== Saccharomyces cerevisiae UGA1 (4-aminobutyrate aminotransferase) ==

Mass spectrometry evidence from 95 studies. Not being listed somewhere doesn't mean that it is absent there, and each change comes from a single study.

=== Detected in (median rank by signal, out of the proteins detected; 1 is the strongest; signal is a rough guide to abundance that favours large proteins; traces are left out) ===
• colonies [no. 280 of 2500 (1 study)]
• meiotic cells [no. 300 of 2600 (1 study)]
• cultured cells [no. 660 of 3000 (85 studies, middle half 450 to 900)]
• yeast bread (Triticum aestivum with Saccharomyces cerevisiae) [no. 650 of 1400 (1 study)]

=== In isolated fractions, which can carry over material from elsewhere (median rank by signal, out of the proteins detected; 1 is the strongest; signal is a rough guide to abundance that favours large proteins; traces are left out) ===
• cultured cells, soluble fraction [no. 680 of 2700 (2 studies, 660 to 700)]

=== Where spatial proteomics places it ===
• cytosol [yeast cells]

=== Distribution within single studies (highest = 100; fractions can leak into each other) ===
• fractions of cultured cells: whole 100, crude membranes 14, ER membranes, Rtn1 immunoisolation 10, carbonate-washed membranes 6
• fractions of cultured cells: 50 kDa filter retentate 100, 100 kDa filter retentate 86, 30 kDa filter retentate 12
• fractions of cultured cells: cytosol 100, 24,000 g pellet 13, 12,000 g pellet 13, 3,000 g pellet 12, down to 78,000 g pellet 2

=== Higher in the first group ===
• tunicamycin (4 h) vs untreated — wild-type Saccharomyces cerevisiae cells grown in SCD medium — 5.7x (n=4)
• rpn4 deletion vs wild type, both untreated — wild-type Saccharomyces cerevisiae cells grown in SCD medium — 2.7x (n=4)
• tunicamycin (4 h) vs untreated, in rpn4 deletion cells — wild-type Saccharomyces cerevisiae cells grown in SCD medium — 2.3x (n=4)
• 37 °C for 30 min then recovery at 25 °C vs 25 °C — soluble fraction of Saccharomyces cerevisiae cultures — 1.8x (n=3)
• 42 °C for 30 min then recovery at 25 °C vs 25 °C — soluble fraction of Saccharomyces cerevisiae cultures — 2x (n=3)
• NatA knockout vs wild type, both grown on glycerol — BY4741 yeast cells — 1.6x (n=3)
• heat stress 37 °C for 30 min vs 25 °C, both with bortezomib — Saccharomyces cerevisiae cells in culture, treated with bortezomib — 3.1x (n=3)
• ups1Δ vs wild type — Saccharomyces cerevisiae cells grown in synthetic complete glucose medium — 2x (n=4)
• 37 °C for 60 min vs 25 °C, wild type — Saccharomyces cerevisiae cells — 3.3x (n=3)
• 42 °C for 60 min vs 25 °C, Hsf1-depleted Msn2/4-deleted cells — Saccharomyces cerevisiae cells — 3.5x (n=3)
• 37 °C for 60 min vs 25 °C, Hsf1-depleted Msn2/4-deleted cells — Saccharomyces cerevisiae cells — 12x (n=3)
• 42 °C for 30 min vs 25 °C, control strain — Saccharomyces cerevisiae anchor-away strain cells — 3.2x (n=3)
• nocodazole mitotic arrest (90 min) vs early S-phase (30 min) after release from G1 — W303 Saccharomyces cerevisiae cells synchronized in G1 with alpha factor and released — 1.3x (n=3)
• 2 h glycerol at 37°C vs glucose, wild type — Saccharomyces cerevisiae BY4741 cells — 2x (n=4)
• desiccated and rehydrated soluble fraction vs total lysate — clarified lysate of Saccharomyces cerevisiae BY4742 cells from log-phase culture — 1.5x (n=3)
• 8 mM DTT (2 h) vs untreated — whole-cell homogenate of Saccharomyces cerevisiae (strain SSY122) cells grown in SCD medium — 3.6x (n=3)
• 2 ug/ml tunicamycin (3 h) vs untreated — whole-cell homogenate of Saccharomyces cerevisiae (strain SSY122) cells grown in SCD medium — 4.1x (n=3)
• ethanol vs glucose as carbon source, wild type — Saccharomyces cerevisiae cells — 3.1x (n=4)
• prior heat shock vs no heat shock, 1 h glucose starvation — haploid Saccharomyces cerevisiae cells grown in SCD medium — 2.4x (n=4)
• prior heat shock vs no heat shock, 20 h glucose starvation — haploid Saccharomyces cerevisiae cells grown in SCD medium — 1.9x (n=4)
• prior heat shock vs no heat shock, 1 h glucose starvation with antimycin A — haploid Saccharomyces cerevisiae cells grown in SCD medium — 1.9x (n=4)
• prior heat shock vs no heat shock, 20 h glucose starvation with antimycin A — haploid Saccharomyces cerevisiae cells grown in SCD medium — 1.7x (n=4)

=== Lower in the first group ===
• 12 °C vs 30 °C — Saccharomyces cerevisiae bioethanol strain Ethanol Red grown in anaerobic glucose-limited chemostats — 4.9x (n=3)
• Hsf1 depletion with Msn2/Msn4 deletion vs wild type, at 37 °C for 60 min — Saccharomyces cerevisiae cells — 2.4x (n=2)
• Hsf1 depletion with Msn2/Msn4 deletion vs control strain, at 42 °C for 30 min — Saccharomyces cerevisiae anchor-away strain cells — 3x (n=3)
• 2 h recovery vs YPE growth, wild type — Saccharomyces cerevisiae cells — 1.8x (n=3)
• rrp6 deletion vs wild type, both naive — Saccharomyces cerevisiae BY4741 rrp6 deletion cells vs Saccharomyces cerevisiae BY4741 wild-type cells — 1.6x (n=4)
• oleate vs glucose as carbon source — whole cells of Saccharomyces cerevisiae strain BY4741 — 1.6x (n=4)

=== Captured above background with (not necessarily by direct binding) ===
• HA-PUB1 mutant N pull-down vs background control pull-down — anti-HA pull-downs from Saccharomyces cerevisiae cell lysates — quantified only in PUB1 mutant N (n=5)
• Phb2-FLAG pull-down vs untagged wild-type control, LDS elution — anti-FLAG pull-downs from lysed mitochondria of Saccharomyces cerevisiae — quantified only in Phb2-FLAG (n=3)

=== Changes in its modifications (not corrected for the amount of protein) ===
• S2 phosphorylation (P17649): rapamycin for 1 h vs untreated, in npr1 deletion cells — Saccharomyces cerevisiae cells grown in synthetic dextrose complete medium — 4.6x higher (n=3)
• S21 phosphorylation (P17649): rapamycin for 1 h vs untreated, in npr1 deletion cells — Saccharomyces cerevisiae cells grown in synthetic dextrose complete medium — 1.8x higher (n=3)
• S90 phosphorylation (P17649): rapamycin for 1 h vs untreated, in npr1 deletion cells — Saccharomyces cerevisiae cells grown in synthetic dextrose complete medium — 1.9x higher (n=3)